Probable fructokinase-1 (At2g31390) in Arabidopsis thaliana

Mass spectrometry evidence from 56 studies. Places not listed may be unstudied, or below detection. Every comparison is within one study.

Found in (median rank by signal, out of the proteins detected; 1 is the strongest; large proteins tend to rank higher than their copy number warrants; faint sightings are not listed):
- cultured cells; rank 97 of 3500 (3 studies, 58 to 550)
- root; rank 120 of 4800 (7 studies, 36 to 200)
- cell suspension culture; rank 280 of 4800 (1 study)
- mature pollen; rank 400 of 3700 (1 study)
- seedling; rank 480 of 3800 (18 studies, middle half 300 to 760)
- leaf epidermis; rank 500 of 3700 (1 study)
- seed; rank 710 of 4600 (2 studies, 520 to 910)
- leaf epidermis (Arabidopsis thaliana with Fusarium graminearum); rank 690 of 3600 (1 study)
- seedling (Arabidopsis thaliana with Actinacidiphila cocklensis); rank 660 of 2400 (1 study)
- seedling (Arabidopsis thaliana with Actinacidiphila bryophytorum); rank 660 of 2400 (1 study)
- shoot; rank 1300 of 4400 (5 studies, 460 to 1600)
- leaf; rank 1200 of 3000 (9 studies, middle half 940 to 1400)
- rosette; rank 1600 of 4000 (2 studies, 1100 to 2100)
- whole plant; rank 1900 of 4600 (5 studies, 140 to 2700)

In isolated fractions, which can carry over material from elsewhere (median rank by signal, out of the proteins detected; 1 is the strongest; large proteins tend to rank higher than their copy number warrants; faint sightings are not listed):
- cell suspension culture, soluble fraction; rank 110 of 6000 (1 study)
- hypocotyl, cytosol; rank 89 of 2900 (1 study)
- cotyledon, soluble fraction; rank 300 of 1800 (1 study)
- root, plasma membrane; rank 970 of 4800 (1 study)
- seed, polysomes; rank 1100 of 5300 (1 study)
- seed, monosomes; rank 1300 of 6300 (1 study)

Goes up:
- leaves of Arabidopsis thaliana | amiNAA10 knockdown vs wild type | 1.8x (n=3)
- leaves of 28-day-old Arabidopsis thaliana plants | pNHP1 line vs wild type | 2.1x (n=3)
- leaves of 28-day-old Arabidopsis thaliana plants | pNHP2 line vs wild type | 2.2x (n=3)
- rosettes of Arabidopsis thaliana Col-0 plants grown in 12 h light/12 h dark | 90 min twilight vs 0 min twilight in wild type | 1.9x (n=4)
- seeds of Arabidopsis thaliana Col-0 | 48 h vs 26 h after imbibition | 1.5x (n=3)
- seedlings of Arabidopsis thaliana Col-0 | 150 mM NaCl for 2 days vs untreated, in Col-0 | 1.6x (n=3)
- shoots of 14-day-old Arabidopsis thaliana seedlings grown on MS Gelzan plates | proUBQ10::sfGFP-MfnG (OMY-producing) vs wild type | 1.6x (n=3)
- Arabidopsis thaliana Col-0 plants | nitrogen starvation vs control with nitrogen | 2x (n=4)
- Arabidopsis thaliana plants | nitrogen starvation vs control with nitrogen, in atg5 knockout | 1.8x (n=4)
- Arabidopsis thaliana plants | nitrogen starvation vs control with nitrogen, in atg7 knockout | 1.7x (n=4)
- Arabidopsis thaliana plants | nitrogen starvation vs control with nitrogen, in atg8 nine-gene mutant | 1.5x (n=4)

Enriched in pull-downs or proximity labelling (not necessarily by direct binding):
- anti-GFP pull-downs from Arabidopsis thaliana seedlings | GFP-FREE1 pull-down vs GFP alone | quantified only in GFP-FREE1 (n=3)